# Staphylococcus aureus SAUSA300_0023 YycI protein

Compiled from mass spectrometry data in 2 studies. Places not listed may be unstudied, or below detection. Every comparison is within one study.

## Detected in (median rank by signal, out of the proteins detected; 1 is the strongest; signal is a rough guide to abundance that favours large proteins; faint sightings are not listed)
* cultured cells; no. 1300 of 1900 (2 studies)

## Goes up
* 6 µM L15 (5 h) vs DMSO, in Staphylococcus aureus USA300 Lac (JE2) cells: 2.5× (n=4)
* 6 h vs 3 h of growth, in secreted proteins from Staphylococcus aureus USA300 LAC cultures grown in TSB: 2.2× (n=4)